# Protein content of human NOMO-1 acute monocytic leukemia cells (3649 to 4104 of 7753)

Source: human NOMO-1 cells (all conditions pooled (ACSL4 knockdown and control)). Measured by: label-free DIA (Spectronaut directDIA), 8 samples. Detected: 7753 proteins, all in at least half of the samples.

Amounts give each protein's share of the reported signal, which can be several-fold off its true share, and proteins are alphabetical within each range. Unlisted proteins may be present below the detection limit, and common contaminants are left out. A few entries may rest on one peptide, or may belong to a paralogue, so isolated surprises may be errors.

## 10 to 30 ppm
- ACAD8 Isobutyryl-CoA dehydrogenase, mitochondrial [Q9UKU7]
- ACOT2 Acyl-coenzyme A thioesterase 2, mitochondrial [P49753]
- ACP2 Lysosomal acid phosphatase [P11117]
- ACTL6B Actin-like protein 6B [O94805]
- ADA Adenosine deaminase [P00813]
- ADA2 Adenosine deaminase 2 [Q9NZK5]
- ADGRE5 Adhesion G protein-coupled receptor E5 [P48960]
- ADPRH ADP-ribosylhydrolase ARH1 [P54922]
- AGPAT5 1-acyl-sn-glycerol-3-phosphate acyltransferase epsilon [Q9NUQ2]
- AGT Angiotensinogen [P01019]
- AK3 GTP:AMP phosphotransferase AK3, mitochondrial [Q9UIJ7]
- AKAP1 A-kinase anchor protein 1, mitochondrial [Q92667]
- AKAP17A A-kinase anchor protein 17A [Q02040]
- ALKBH4 Alpha-ketoglutarate-dependent dioxygenase alkB homolog 4 [Q9NXW9]
- ALKBH7 Alpha-ketoglutarate-dependent dioxygenase alkB homolog 7, mitochondrial [Q9BT30]
- AMACR Alpha-methylacyl-CoA racemase [Q9UHK6]
- AMDHD2 N-acetylglucosamine-6-phosphate deacetylase [Q9Y303]
- ANAPC5 Anaphase-promoting complex subunit 5 [Q9UJX4]
- ANKRD22 Ankyrin repeat domain-containing protein 22 [Q5VYY1]
- ANKRD44 Serine/threonine-protein phosphatase 6 regulatory ankyrin repeat subunit B [Q8N8A2]
- ANKRD54 Ankyrin repeat domain-containing protein 54 [Q6NXT1]
- ANXA13 Annexin A13 [P27216]
- AP1S1 AP-1 complex subunit sigma-1A [P61966]
- APLP2 Amyloid beta precursor like protein 2 [Q06481]
- APOBEC3C DNA dC->dU-editing enzyme APOBEC-3C [Q9NRW3]
- APOBR Apolipoprotein B receptor [Q0VD83]
- APTX Aprataxin [Q7Z2E3]
- ARB2A Cotranscriptional regulator ARB2A [Q8WUF8]
- ARFGAP1 ADP-ribosylation factor GTPase-activating protein 1 [Q8N6T3]
- ARHGEF18 Rho guanine nucleotide exchange factor 18 [Q6ZSZ5]
- ARHGEF7 Rho guanine nucleotide exchange factor 7 [Q14155]
- ASAP1 Arf-GAP with SH3 domain, ANK repeat and PH domain-containing protein 1 [Q9ULH1]
- ATG16L1 Autophagy-related protein 16-1 [Q676U5]
- ATG2A Autophagy-related protein 2 homolog A [Q2TAZ0]
- ATP11B Phospholipid-transporting ATPase IF [Q9Y2G3]
- B3GAT3 Galactosylgalactosylxylosylprotein 3-beta-glucuronosyltransferase 3 [O94766]
- BAG5 BAG family molecular chaperone regulator 5 [Q9UL15]
- BANF1 Barrier-to-autointegration factor [O75531]
- BCAS2 Pre-mRNA-splicing factor SPF27 [O75934]
- BCAT2 Branched-chain-amino-acid aminotransferase, mitochondrial [O15382]
- BCKDHA 2-oxoisovalerate dehydrogenase subunit alpha, mitochondrial [P12694]
- BCL10 B-cell lymphoma/leukemia 10 [O95999]
- BET1 BET1 homolog [O15155]
- BMS1 Ribosome biogenesis protein BMS1 homolog [Q14692]
- BPTF Nucleosome-remodeling factor subunit BPTF [Q12830]
- BRD7 Bromodomain-containing protein 7 [Q9NPI1]
- C2orf49 Ashwin [Q9BVC5]
- C8orf33 UPF0488 protein C8orf33 [Q9H7E9]
- C9orf78 Splicing factor C9orf78 [Q9NZ63]
- CAMK2G Calcium/calmodulin-dependent protein kinase type II subunit gamma [Q13555]
- CASK Peripheral plasma membrane protein CASK [O14936]
- CASTOR2 Cytosolic arginine sensor for mTORC1 subunit 2 [A6NHX0]
- CC2D1B Coiled-coil and C2 domain-containing protein 1B [Q5T0F9]
- CCDC59 Thyroid transcription factor 1-associated protein 26 [Q9P031]
- CCDC9 Coiled-coil domain-containing protein 9 [Q9Y3X0]
- CCNA2 Cyclin-A2 [P20248]
- CCND3 G1/S-specific cyclin-D3 [P30281]
- CD46 Membrane cofactor protein [P15529]
- CD53 Leukocyte surface antigen CD53 [P19397]
- CDC27 Cell division cycle protein 27 homolog [P30260]
- CDC34 Ubiquitin-conjugating enzyme E2 R1 [P49427]
- CDC40 Pre-mRNA-processing factor 17 [O60508]
- CDC42BPA Serine/threonine-protein kinase MRCK alpha [Q5VT25]
- CDC45 Cell division control protein 45 homolog [O75419]
- CDC6 Cell division control protein 6 homolog [Q99741]
- CDK5 Cyclin-dependent kinase 5 [Q00535]
- CDK5RAP3 CDK5 regulatory subunit-associated protein 3 [Q96JB5]
- CDKAL1 Threonylcarbamoyladenosine tRNA methylthiotransferase [Q5VV42]
- CEBPB CCAAT/enhancer-binding protein beta [P17676]
- CEBPD CCAAT/enhancer-binding protein delta [P49716]
- CENPF Centromere protein F [P49454]
- CEP170 Centrosomal protein of 170 kDa [Q5SW79]
- CFAP45 Cilia- and flagella-associated protein 45 [Q9UL16]
- CHD5 Chromodomain-helicase-DNA-binding protein 5 [Q8TDI0]
- CHD7 Chromodomain-helicase-DNA-binding protein 7 [Q9P2D1]
- CHD8 Chromodomain-helicase-DNA-binding protein 8 [Q9HCK8]
- CHMP6 Charged multivesicular body protein 6 [Q96FZ7]
- CHMP7 Charged multivesicular body protein 7 [Q8WUX9]
- CIT Citron Rho-interacting kinase [O14578]
- CLEC11A C-type lectin domain family 11 member A [Q9Y240]
- CLIP2 CAP-Gly domain-containing linker protein 2 [Q9UDT6]
- CNN3 Calponin-3 [Q15417]
- CNOT11 CCR4-NOT transcription complex subunit 11 [Q9UKZ1]
- COG4 Conserved oligomeric Golgi complex subunit 4 [Q9H9E3]
- COG8 Conserved oligomeric Golgi complex subunit 8 [Q96MW5]
- COMMD2 COMM domain-containing protein 2 [Q86X83]
- COPS7A COP9 signalosome complex subunit 7a [Q9UBW8]
- COQ7 NADPH-dependent 3-demethoxyubiquinone 3-hydroxylase, mitochondrial [Q99807]
- CORO2A Coronin-2A [Q92828]
- COX20 Cytochrome c oxidase assembly protein COX20, mitochondrial [Q5RI15]
- COX6B1 Cytochrome c oxidase subunit 6B1 [P14854]
- CPSF4 Cleavage and polyadenylation specificity factor subunit 4 [O95639]
- CRTAP Cartilage-associated protein [O75718]
- CRYBG1 Beta/gamma crystallin domain-containing protein 1 [Q9Y4K1]
- CSNK1D Casein kinase I isoform delta [P48730]
- CTBP2 C-terminal-binding protein 2 [P56545]
- CTDSPL2 CTD small phosphatase-like protein 2 [Q05D32]
- CTSL Procathepsin L [P07711]
- CTU2 Cytoplasmic tRNA 2-thiolation protein 2 [Q2VPK5]
- CYBC1 Cytochrome b-245 chaperone 1 [Q9BQA9]
- CYP2S1 Cytochrome P450 2S1 [Q96SQ9]
- DAGLB Diacylglycerol lipase-beta [Q8NCG7]
- DBN1 Drebrin [Q16643]
- DCP1A mRNA-decapping enzyme 1A [Q9NPI6]
- DCUN1D1 DCN1-like protein 1 [Q96GG9]
- DDI2 Protein DDI1 homolog 2 [Q5TDH0]
- DEGS1 Sphingolipid delta(4)-desaturase DES1 [O15121]
- DHRS3 Short-chain dehydrogenase/reductase 3 [O75911]
- DIS3L2 DIS3-like exonuclease 2 [Q8IYB7]
- DNAJB4 DnaJ homolog subfamily B member 4 [Q9UDY4]
- DNAJC1 DnaJ homolog subfamily C member 1 [Q96KC8]
- DNM1 Dynamin-1 [Q05193]
- DNMT3A DNA (cytosine-5)-methyltransferase 3A [Q9Y6K1]
- DOCK11 Dedicator of cytokinesis protein 11 [Q5JSL3]
- DOK1 Docking protein 1 [Q99704]
- DPEP3 Dipeptidase 3 [Q9H4B8]
- DPH1 2-(3-amino-3-carboxypropyl)histidine synthase subunit 1 [Q9BZG8]
- DPH2 2-(3-amino-3-carboxypropyl)histidine synthase subunit 2 [Q9BQC3]
- DPM3 Dolichol-phosphate mannosyltransferase subunit 3 [Q9P2X0]
- DR1 Protein Dr1 [Q01658]
- DUSP12 Dual specificity protein phosphatase 12 [Q9UNI6]
- DYNLRB1 Dynein light chain roadblock-type 1 [Q9NP97]
- ECI2 Enoyl-CoA delta isomerase 2 [O75521]
- EHBP1L1 EH domain-binding protein 1-like protein 1 [Q8N3D4]
- EHD4 EH domain-containing protein 4 [Q9H223]
- EHMT1 Histone-lysine N-methyltransferase EHMT1 [Q9H9B1]
- ELAVL4/ELAVL2 ELAV-like protein 4 [P26378]
- EMD Emerin [P50402]
- ENSEMBL:ENSBTAP00000018229 taurus) 54 kDa protein
- ENSEMBL:ENSBTAP00000024146 taurus) similar to alpha-2-macroglobulin isoform 1
- EP400 E1A-binding protein p400 [Q96L91]
- ERC1 ELKS/Rab6-interacting/CAST family member 1 [Q8IUD2]
- ERGIC2 Endoplasmic reticulum-Golgi intermediate compartment protein 2 [Q96RQ1]
- ERLEC1 Endoplasmic reticulum lectin 1 [Q96DZ1]
- FAM20B Glycosaminoglycan xylosylkinase [O75063]
- FAM91A1 Protein FAM91A1 [Q658Y4]
- FAR1 Fatty acyl-CoA reductase 1 [Q8WVX9]
- FASTKD1 FAST kinase domain-containing protein 1, mitochondrial [Q53R41]
- FBXL18 F-box/LRR-repeat protein 18 [Q96ME1]
- FCAR Immunoglobulin alpha Fc receptor [P24071]
- FDX1 Adrenodoxin, mitochondrial [P10109]
- FGR Tyrosine-protein kinase Fgr [P09769]
- FIGNL1 Fidgetin-like protein 1 [Q6PIW4]
- FN3KRP Ketosamine-3-kinase [Q9HA64]
- FNTB Protein farnesyltransferase subunit beta [P49356]
- FOXK2 Forkhead box protein K2 [Q01167]
- FPGS Folylpolyglutamate synthase, mitochondrial [Q05932]
- FRYL Protein furry homolog-like [O94915]
- FYB1 FYN-binding protein 1 [O15117]
- G6PC3 Glucose-6-phosphatase 3 [Q9BUM1]
- GALK2 N-acetylgalactosamine kinase [Q01415]
- GALNT12 Polypeptide N-acetylgalactosaminyltransferase 12 [Q8IXK2]
- GAMT Guanidinoacetate N-methyltransferase [Q14353]
- GFM2 Ribosome-releasing factor 2, mitochondrial [Q969S9]
- GGA1 ADP-ribosylation factor-binding protein GGA1 [Q9UJY5]
- GLIPR1 Glioma pathogenesis-related protein 1 [P48060]
- GMPR GMP reductase 1 [P36959]
- GNB1L Guanine nucleotide-binding protein subunit beta-like protein 1 [Q9BYB4]
- GNB4 Guanine nucleotide-binding protein subunit beta-4 [Q9HAV0]
- GOLGA2 Golgin subfamily A member 2 [Q08379]
- GOLGA7 Golgin subfamily A member 7 [Q7Z5G4]
- GOLIM4 Golgi integral membrane protein 4 [O00461]
- GORASP2 Golgi reassembly-stacking protein 2 [Q9H8Y8]
- GPATCH11 G patch domain-containing protein 11 [Q8N954]
- GPATCH4 G patch domain-containing protein 4 [Q5T3I0]
- GTSE1 G2 and S phase-expressed protein 1 [Q9NYZ3]
- GYS1 Glycogen [starch] synthase, muscle [P13807]
- H3-3A Histone H3.3 [P84243]
- HDAC6 Protein deacetylase HDAC6 [Q9UBN7]
- HDDC2 5'-deoxynucleotidase HDDC2 [Q7Z4H3]
- HEBP2 Heme-binding protein 2 [Q9Y5Z4]
- HECTD3 E3 ubiquitin-protein ligase HECTD3 [Q5T447]
- HIBADH 3-hydroxyisobutyrate dehydrogenase, mitochondrial [P31937]
- HMGCL Hydroxymethylglutaryl-CoA lyase, mitochondrial [P35914]
- HNMT Histamine N-methyltransferase [P50135]
- HPF1 Histone PARylation factor 1 [Q9NWY4]
- HPS6 BLOC-2 complex member HPS6 [Q86YV9]
- HS2ST1 Heparan sulfate 2-O-sulfotransferase 1 [Q7LGA3]
- IFIH1 Interferon-induced helicase C domain-containing protein 1 [Q9BYX4]
- IGFBP7 Insulin-like growth factor-binding protein 7 [Q16270]
- IL17RA Interleukin-17 receptor A [Q96F46]
- IL1RAP Interleukin-1 receptor accessory protein [Q9NPH3]
- INTS10 Integrator complex subunit 10 [Q9NVR2]
- INTS2 Integrator complex subunit 2 [Q9H0H0]
- INTS6 Integrator complex subunit 6 [Q9UL03]
- IRAG2 Inositol 1,4,5-triphosphate receptor associated 2 [Q12912]
- IRAK3 Interleukin-1 receptor-associated kinase 3 [Q9Y616]
- IRF2BP1 Interferon regulatory factor 2-binding protein 1 [Q8IU81]
- ISY1 Pre-mRNA-splicing factor ISY1 homolog [Q9ULR0]
- ITGAM Integrin alpha-M [P11215]
- ITGB7 Integrin beta-7 [P26010]
- ITSN2 Intersectin-2 [Q9NZM3]
- JAK2 Tyrosine-protein kinase JAK2 [O60674]
- JTB Protein JTB [O76095]
- KAT8 Histone acetyltransferase KAT8 [Q9H7Z6]
- KATNA1 Katanin p60 ATPase-containing subunit A1 [O75449]
- KATNB1 Katanin p80 WD40 repeat-containing subunit B1 [Q9BVA0]
- KDM1B Lysine-specific histone demethylase 2 [Q8NB78]
- KDM2B Lysine-specific demethylase 2B [Q8NHM5]
- KIF13B Kinesin-like protein KIF13B [Q9NQT8]
- KLC4 Kinesin light chain 4 [Q9NSK0]
- KNOP1 Lysine-rich nucleolar protein 1 [Q1ED39]
- L2HGDH L-2-hydroxyglutarate dehydrogenase, mitochondrial [Q9H9P8]
- LAIR1 Leukocyte-associated immunoglobulin-like receptor 1 [Q6GTX8]
- LENG1 Leukocyte receptor cluster member 1 [Q96BZ8]
- LHPP Phospholysine phosphohistidine inorganic pyrophosphate phosphatase [Q9H008]
- LIG4 DNA ligase 4 [P49917]
- LIMD2 LIM domain-containing protein 2 [Q9BT23]
- LMF2 Lipase maturation factor 2 [Q9BU23]
- LRIF1 Ligand-dependent nuclear receptor-interacting factor 1 [Q5T3J3]
- LRRC57 Leucine-rich repeat-containing protein 57 [Q8N9N7]
- LRRC8D Volume-regulated anion channel subunit LRRC8D [Q7L1W4]
- LRWD1 Leucine-rich repeat and WD repeat-containing protein 1 [Q9UFC0]
- LUZP1 Leucine zipper protein 1 [Q86V48]
- LYPLA2 Acyl-protein thioesterase 2 [O95372]
- LYRM2 LYR motif-containing protein 2 [Q9NU23]
- LYRM4 LYR motif-containing protein 4 [Q9HD34]
- MAN1A1 Mannosyl-oligosaccharide 1,2-alpha-mannosidase IA [P33908]
- MAP2K7 Dual specificity mitogen-activated protein kinase kinase 7 [O14733]
- MARCKSL1 MARCKS-related protein [P49006]
- MARK3 MAP/microtubule affinity-regulating kinase 3 [P27448]
- MAX Protein max [P61244]
- MED12 Mediator of RNA polymerase II transcription subunit 12 [Q93074]
- MED17 Mediator of RNA polymerase II transcription subunit 17 [Q9NVC6]
- MED23 Mediator of RNA polymerase II transcription subunit 23 [Q9ULK4]
- MED27 Mediator of RNA polymerase II transcription subunit 27 [Q6P2C8]
- MED4 Mediator of RNA polymerase II transcription subunit 4 [Q9NPJ6]
- METTL14 N(6)-adenosine-methyltransferase non-catalytic subunit METTL14 [Q9HCE5]
- MFN2 Mitofusin-2 [O95140]
- MICU2 Calcium uptake protein 2, mitochondrial [Q8IYU8]
- MINPP1 Multiple inositol polyphosphate phosphatase 1 [Q9UNW1]
- MIOS GATOR2 complex protein MIOS [Q9NXC5]
- MIS18BP1 Mis18-binding protein 1 [Q6P0N0]
- MKLN1 Muskelin [Q9UL63]
- MLLT1 Protein ENL [Q03111]
- MLYCD Malonyl-CoA decarboxylase, mitochondrial [O95822]
- MOB2 MOB kinase activator 2 [Q70IA6]
- MOB4 MOB-like protein phocein [Q9Y3A3]
- MOSPD2 Motile sperm domain-containing protein 2 [Q8NHP6]
- MRM1 rRNA methyltransferase 1, mitochondrial [Q6IN84]
- MRPL16 Large ribosomal subunit protein uL16m [Q9NX20]
- MRPL55 Large ribosomal subunit protein mL55 [Q7Z7F7]
- MRPS14 Small ribosomal subunit protein uS14m [O60783]
- MRPS25 Small ribosomal subunit protein mS25 [P82663]
- MSMO1 Methylsterol monooxygenase 1 [Q15800]
- MT2A Metallothionein-2 [P02795]
- MTCH1 Mitochondrial carrier homolog 1 [Q9NZJ7]
- MTMR2 Phosphatidylinositol-3,5-bisphosphate 3-phosphatase MTMR2 [Q13614]
- MTR Methionine synthase [Q99707]
- MVK Mevalonate kinase [Q03426]
- MYO1B Unconventional myosin-Ib [O43795]
- MYO9B Unconventional myosin-IXb [Q13459]
- N4BP2L2 NEDD4-binding protein 2-like 2 [Q92802]
- NAA35 N-alpha-acetyltransferase 35, NatC auxiliary subunit [Q5VZE5]
- NCBP2AS2 Protein NCBP2AS2 [Q69YL0]
- NCOR1 Nuclear receptor corepressor 1 [O75376]
- NDUFAF1 Complex I intermediate-associated protein 30, mitochondrial [Q9Y375]
- NDUFAF4 NADH dehydrogenase [ubiquinone] 1 alpha subcomplex assembly factor 4 [Q9P032]
- NFATC1 Nuclear factor of activated T-cells, cytoplasmic 1 [O95644]
- NISCH Nischarin [Q9Y2I1]
- NLRP2 NACHT, LRR and PYD domains-containing protein 2 [Q9NX02]
- NME6 Nucleoside diphosphate kinase 6 [O75414]
- NOL8 Nucleolar protein 8 [Q76FK4]
- NPTN Neuroplastin [Q9Y639]
- NR2C2AP Nuclear receptor 2C2-associated protein [Q86WQ0]
- NT5DC3 5'-nucleotidase domain-containing protein 3 [Q86UY8]
- NUDT9 ADP-ribose pyrophosphatase, mitochondrial [Q9BW91]
- NUF2 Kinetochore protein Nuf2 [Q9BZD4]
- NUP58 Nucleoporin p58/p45 [Q9BVL2]
- OCIAD2 OCIA domain-containing protein 2 [Q56VL3]
- OGFOD3 2-oxoglutarate and iron-dependent oxygenase domain-containing protein 3 [Q6PK18]
- OTUD4 OTU domain-containing protein 4 [Q01804]
- OXSM 3-oxoacyl-[acyl-carrier-protein] synthase, mitochondrial [Q9NWU1]
- PALLD Palladin [Q8WX93]
- PARG Poly(ADP-ribose) glycohydrolase [Q86W56]
- PCDH11X/PCDH11Y Protocadherin-11 X-linked [Q9BZA7]
- PCYOX1L Prenylcysteine oxidase 1-like [Q8NBM8]
- PDCL Phosducin-like protein [Q13371]
- PDF Peptide deformylase, mitochondrial [Q9HBH1]
- PDK1 [Pyruvate dehydrogenase (acetyl-transferring)] kinase isozyme 1, mitochondrial [Q15118]
- PECR Peroxisomal trans-2-enoyl-CoA reductase [Q9BY49]
- PHAX Phosphorylated adapter RNA export protein [Q9H814]
- PHF14 PHD finger protein 14 [O94880]
- PHF3 PHD finger protein 3 [Q92576]
- PHF8 Histone lysine demethylase PHF8 [Q9UPP1]
- PHIP PH-interacting protein [Q8WWQ0]
- PHPT1 14 kDa phosphohistidine phosphatase [Q9NRX4]
- PIN1 Peptidyl-prolyl cis-trans isomerase NIMA-interacting 1 [Q13526]
- PLAUR Urokinase plasminogen activator surface receptor [Q03405]
- PLXNB2 Plexin-B2 [O15031]
- POFUT1 GDP-fucose protein O-fucosyltransferase 1 [Q9H488]
- POLB DNA polymerase beta [P06746]
- POLR3D DNA-directed RNA polymerase III subunit RPC4 [P05423]
- POLR3F DNA-directed RNA polymerase III subunit RPC6 [Q9H1D9]
- POP4 Ribonuclease P protein subunit p29 [O95707]
- POU2F1 POU domain, class 2, transcription factor 1 [P14859]
- PPAN Suppressor of SWI4 1 homolog [Q9NQ55]
- PPP2R1B Serine/threonine-protein phosphatase 2A 65 kDa regulatory subunit A beta isoform [P30154]
- PRKACA cAMP-dependent protein kinase catalytic subunit alpha [P17612]
- PRUNE1 Exopolyphosphatase PRUNE1 [Q86TP1]
- PSMD10 26S proteasome non-ATPase regulatory subunit 10 [O75832]
- PTEN Phosphatidylinositol 3,4,5-trisphosphate 3-phosphatase and dual-specificity protein phosphatase PTEN [P60484]
- PTGR1 Prostaglandin reductase 1 [Q14914]
- PTGR2 Prostaglandin reductase 2 [Q8N8N7]
- PTP4A2 Protein tyrosine phosphatase type IVA 2 [Q12974]
- PTTG1/PTTG2 Securin [O95997]
- PUS7L Pseudouridylate synthase PUS7L [Q9H0K6]
- Q6ZSR9 Uncharacterized protein FLJ45252
- QRICH1 Transcriptional regulator QRICH1 [Q2TAL8]
- QRSL1 Glutamyl-tRNA(Gln) amidotransferase subunit A, mitochondrial [Q9H0R6]
- RAB29 Ras-related protein Rab-7L1 [O14966]
- RAB34 Ras-related protein Rab-34 [Q9BZG1]
- RAB6D Ras-related protein Rab-6D [Q53S08]
- RALGAPB Ral GTPase-activating protein subunit beta [Q86X10]
- RARS2 Probable arginine--tRNA ligase, mitochondrial [Q5T160]
- RASSF5 Ras association domain-containing protein 5 [Q8WWW0]
- RBBP6 E3 ubiquitin-protein ligase RBBP6 [Q7Z6E9]
- RBM33 RNA-binding protein 33 [Q96EV2]
- RBM4 RNA-binding protein 4 [Q9BWF3]
- RBMXL1 RNA binding motif protein, X-linked-like-1 [Q96E39]
- REPIN1 DNA-binding protein REPIN1 [Q9BWE0]
- RILPL2 RILP-like protein 2 [Q969X0]
- RIOK2 Serine/threonine-protein kinase RIO2 [Q9BVS4]
- RIOX1 Ribosomal oxygenase 1 [Q9H6W3]
- RIPK1 Receptor-interacting serine/threonine-protein kinase 1 [Q13546]
- RMC1 Regulator of MON1-CCZ1 complex [Q96DM3]
- RPAP1 RNA polymerase II-associated protein 1 [Q9BWH6]
- RPL7L1 Ribosomal protein uL30-like [Q6DKI1]
- RPS6KA5 Ribosomal protein S6 kinase alpha-5 [O75582]
- RPS6KB1 Ribosomal protein S6 kinase beta-1 [P23443]
- RREB1 Ras-responsive element-binding protein 1 [Q92766]
- RRM2B Ribonucleoside-diphosphate reductase subunit M2 B [Q7LG56]
- RRP15 RRP15-like protein [Q9Y3B9]
- RSL24D1 Probable ribosome biogenesis protein RLP24 [Q9UHA3]
- RWDD4 RWD domain-containing protein 4 [Q6NW29]
- RXRB Retinoic acid receptor RXR-beta [P28702]
- SAMD1 Sterile alpha motif domain-containing protein 1 [Q6SPF0]
- SATB1 DNA-binding protein SATB1 [Q01826]
- SBF1 Myotubularin-related protein 5 [O95248]
- SCAF1 Splicing factor, arginine/serine-rich 19 [Q9H7N4]
- SCAMP2 Secretory carrier-associated membrane protein 2 [O15127]
- SDE2 Splicing regulator SDE2 [Q6IQ49]
- SELENOF Selenoprotein F [O60613]
- SELENOT Thioredoxin reductase-like selenoprotein T [P62341]
- SENP3 Sentrin-specific protease 3 [Q9H4L4]
- SESN2 Sestrin-2 [P58004]
- SETD1A Histone-lysine N-methyltransferase SETD1A [O15047]
- SETD2 Histone-lysine N-methyltransferase SETD2 [Q9BYW2]
- SETMAR Histone-lysine N-methyltransferase SETMAR [Q53H47]
- SFSWAP Splicing factor, suppressor of white-apricot homolog [Q12872]
- SFT2D1 Vesicle transport protein SFT2A [Q8WV19]
- SFXN4 Sideroflexin-4 [Q6P4A7]
- SHKBP1 SH3KBP1-binding protein 1 [Q8TBC3]
- SIN3A Paired amphipathic helix protein Sin3a [Q96ST3]
- SKAP2 Src kinase-associated phosphoprotein 2 [O75563]
- SLC12A9 Solute carrier family 12 member 9 [Q9BXP2]
- SLC25A29 Mitochondrial basic amino acids transporter [Q8N8R3]
- SLC25A36 Solute carrier family 25 member 36 [Q96CQ1]
- SLC27A2 Long-chain fatty acid transport protein 2 [O14975]
- SLC27A4 Long-chain fatty acid transport protein 4 [Q6P1M0]
- SLC2A5 Solute carrier family 2, facilitated glucose transporter member 5 [P22732]
- SLC30A9 Proton-coupled zinc antiporter SLC30A9, mitochondrial [Q6PML9]
- SLC37A4 Glucose-6-phosphate exchanger SLC37A4 [O43826]
- SLC5A3 Sodium/myo-inositol cotransporter [P53794]
- SLC67A1 Solute carrier family 67 member A1 [Q96BI1]
- SLU7 Pre-mRNA-splicing factor SLU7 [O95391]
- SMAD1 Mothers against decapentaplegic homolog 1 [Q15797]
- SMC5 Structural maintenance of chromosomes protein 5 [Q8IY18]
- SMDT1 Essential MCU regulator, mitochondrial [Q9H4I9]
- SMIM20 Small integral membrane protein 20 [Q8N5G0]
- SNAPIN SNARE-associated protein Snapin [O95295]
- SNX18 Sorting nexin-18 [Q96RF0]
- SP1 Transcription factor Sp1 [P08047]
- SPAST Spastin [Q9UBP0]
- SPR Sepiapterin reductase [P35270]
- SPRYD7 SPRY domain-containing protein 7 [Q5W111]
- SPTY2D1 Protein SPT2 homolog [Q68D10]
- STK38 Serine/threonine-protein kinase 38 [Q15208]
- STK38L Serine/threonine-protein kinase 38-like [Q9Y2H1]
- STK39 STE20/SPS1-related proline-alanine-rich protein kinase [Q9UEW8]
- STX4 Syntaxin-4 [Q12846]
- STX5 Syntaxin-5 [Q13190]
- SUZ12 Polycomb protein SUZ12 [Q15022]
- SYAP1 Synapse-associated protein 1 [Q96A49]
- SYF2 Pre-mRNA-splicing factor SYF2 [O95926]
- SYVN1 E3 ubiquitin-protein ligase synoviolin [Q86TM6]
- TAB1 TGF-beta-activated kinase 1 and MAP3K7-binding protein 1 [Q15750]
- TACC3 Transforming acidic coiled-coil-containing protein 3 [Q9Y6A5]
- TAF5 Transcription initiation factor TFIID subunit 5 [Q15542]
- TBC1D10B TBC1 domain family member 10B [Q4KMP7]
- TDP1 Tyrosyl-DNA phosphodiesterase 1 [Q9NUW8]
- TERF2IP Telomeric repeat-binding factor 2-interacting protein 1 [Q9NYB0]
- TEX264 Testis-expressed protein 264 [Q9Y6I9]
- TEX30 Testis-expressed protein 30 [Q5JUR7]
- TFDP1 Transcription factor Dp-1 [Q14186]
- THAP11 THAP domain-containing protein 11 [Q96EK4]
- THBS1 Thrombospondin-1 [P07996]
- THUMPD3 tRNA (guanine(6)-N(2))-methyltransferase THUMP3 [Q9BV44]
- TIMMDC1 Complex I assembly factor TIMMDC1, mitochondrial [Q9NPL8]
- TLR2 Toll-like receptor 2 [O60603]
- TMED8 Protein TMED8 [Q6PL24]
- TMEM14C Transmembrane protein 14C [Q9P0S9]
- TMEM209 Transmembrane protein 209 [Q96SK2]
- TMPPE Transmembrane protein with metallophosphoesterase domain [Q6ZT21]
- TONSL Tonsoku-like protein [Q96HA7]
- TOPBP1 DNA topoisomerase 2-binding protein 1 [Q92547]
- TOR1A Torsin-1A [O14656]
- TOR1B Torsin-1B [O14657]
- TPD52 Tumor protein D52 [P55327]
- TRAF6 TNF receptor-associated factor 6 [Q9Y4K3]
- TRAPPC12 Trafficking protein particle complex subunit 12 [Q8WVT3]
- TRIM27 Zinc finger protein RFP [P14373]
- TRIM4 E3 ubiquitin-protein ligase TRIM4 [Q9C037]
- TRMT61A tRNA (adenine(58)-N(1))-methyltransferase catalytic subunit TRMT61A [Q96FX7]
- TSC22D4 TSC22 domain family protein 4 [Q9Y3Q8]
- TTC9C Tetratricopeptide repeat protein 9C [Q8N5M4]
- TWF1 Twinfilin-1 [Q12792]
- TXNRD2 Thioredoxin reductase 2, mitochondrial [Q9NNW7]
- UAP1 UDP-N-acetylhexosamine pyrophosphorylase [Q16222]
- UBAC2 Ubiquitin-associated domain-containing protein 2 [Q8NBM4]
- UBE2D2 Ubiquitin-conjugating enzyme E2 D2 [P62837]
- UBE2G1 Ubiquitin-conjugating enzyme E2 G1 [P62253]
- UBE4B Ubiquitin conjugation factor E4 B [O95155]
- UBL3 Ubiquitin-like protein 3 [O95164]
- UBQLN1 Ubiquilin-1 [Q9UMX0]
- UBR2 E3 ubiquitin-protein ligase UBR2 [Q8IWV8]
- UNC119B Protein unc-119 homolog B [A6NIH7]
- UQCC3 Ubiquinol-cytochrome-c reductase complex assembly factor 3 [Q6UW78]
- UQCC5 Ubiquinol-cytochrome c reductase complex assembly factor 5 [Q8WVI0]
- URI1 Unconventional prefoldin RPB5 interactor 1 [O94763]
- UXS1 UDP-glucuronic acid decarboxylase 1 [Q8NBZ7]
- VCPIP1 Deubiquitinating protein VCPIP1 [Q96JH7]
- VIPAS39 Spermatogenesis-defective protein 39 homolog [Q9H9C1]
- VMA12 Vacuolar ATPase assembly protein VMA12 [Q8N511]
- VPS18 Vacuolar protein sorting-associated protein 18 homolog [Q9P253]
- VRK2 Serine/threonine-protein kinase VRK2 [Q86Y07]
- WAC WW domain-containing adapter protein with coiled-coil [Q9BTA9]
- WASHC4 WASH complex subunit 4 [Q2M389]
- WBP2 WW domain-binding protein 2 [Q969T9]
- WDFY1 WD repeat and FYVE domain-containing protein 1 [Q8IWB7]
- WDR43 WD repeat-containing protein 43 [Q15061]
- WDR48 WD repeat-containing protein 48 [Q8TAF3]
- WDR75 WD repeat-containing protein 75 [Q8IWA0]
- WDR81 WD repeat-containing protein 81 [Q562E7]
- WTAP Pre-mRNA-splicing regulator WTAP [Q15007]
- XAB2 Pre-mRNA-splicing factor SYF1 [Q9HCS7]
- YEATS4 YEATS domain-containing protein 4 [O95619]
- ZC3HAV1L Zinc finger CCCH-type antiviral protein 1-like [Q96H79]
- ZCCHC10 Zinc finger CCHC domain-containing protein 10 [Q8TBK6]
- ZDHHC13 Palmitoyltransferase ZDHHC13 [Q8IUH4]
- ZFPL1 Zinc finger protein-like 1 [O95159]
- ZFTRAF1 Zinc finger TRAF-type-containing protein 1 [P0DTL6]
- ZMYM3 Zinc finger MYM-type protein 3 [Q14202]
- ZMYM4 Zinc finger MYM-type protein 4 [Q5VZL5]
- ZNF148 Zinc finger protein 148 [Q9UQR1]
- ZNHIT2 Zinc finger HIT domain-containing protein 2 [Q9UHR6]